Title: dnaA, Chromosomal replication initiator protein DnaA, Helicobacter pylori

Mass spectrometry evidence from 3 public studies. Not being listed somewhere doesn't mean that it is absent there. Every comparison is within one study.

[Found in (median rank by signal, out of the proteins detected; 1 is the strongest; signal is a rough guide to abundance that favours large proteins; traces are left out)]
- cultured cells | no. 780 of 1100 (3 studies, 560 to 1200)

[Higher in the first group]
- trypsin shaving vs no trypsin, 10 min, unfixed cells, in shaving supernatant of live Helicobacter pylori strain J99 cells: 6.1-fold (n=4)
- trypsin shaving vs no trypsin, 30 min, unfixed cells, in shaving supernatant of live Helicobacter pylori strain J99 cells: quantified only in trypsin 30 min (n=4)
- trypsin shaving vs no trypsin, 10 min, PFA-fixed cells, in shaving supernatant of live Helicobacter pylori strain J99 cells: 2.6-fold (n=4)
- trypsin shaving vs no trypsin, 30 min, PFA-fixed cells, in shaving supernatant of live Helicobacter pylori strain J99 cells: 1.9-fold (n=4)